SAOUHSC_02810, HTH merR-type domain-containing protein, Staphylococcus aureus [Q2G2L8]

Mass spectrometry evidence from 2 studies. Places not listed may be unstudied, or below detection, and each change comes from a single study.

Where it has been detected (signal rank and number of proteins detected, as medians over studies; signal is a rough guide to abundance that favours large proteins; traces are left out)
• cultured cells  #830 of 1300 (1 study)

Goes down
• Staphylococcus aureus USA300 JE2 strains grown in Mueller-Hinton broth; monensin-resistant mutant 2 vs susceptible parent strain: 4.5-fold (n=2)
• Staphylococcus aureus USA300 JE2 strains grown in Mueller-Hinton broth; monensin-resistant mutant 3 vs susceptible parent strain: 1.7-fold (n=2)
• Staphylococcus aureus USA300 JE2 strains grown in Mueller-Hinton broth; monensin-resistant mutant 4 vs susceptible parent strain: 2.7-fold (n=2)